## Toxoplasma gondii TGGT1_226380 Transmembrane protein

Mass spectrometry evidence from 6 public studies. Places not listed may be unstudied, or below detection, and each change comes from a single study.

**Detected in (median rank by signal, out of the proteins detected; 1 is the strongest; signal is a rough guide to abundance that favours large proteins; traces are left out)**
cultured cells; no. 600 of 2600 (1 study)
tachyzoites; no. 1000 of 4400 (3 studies, 780 to 1400)

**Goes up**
cultured human cells | Toxoplasma gondii infection vs uninfected | quantified only in infected (n=6)

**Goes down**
Toxoplasma gondii tachyzoites (RH dKU80 background) complemented with TgPRO, grown in human fibroblasts and isolated | RNA-binding-deficient TgPRO mutant vs wild-type TgPRO, both at ambient 21% oxygen | 1.3x (n=3)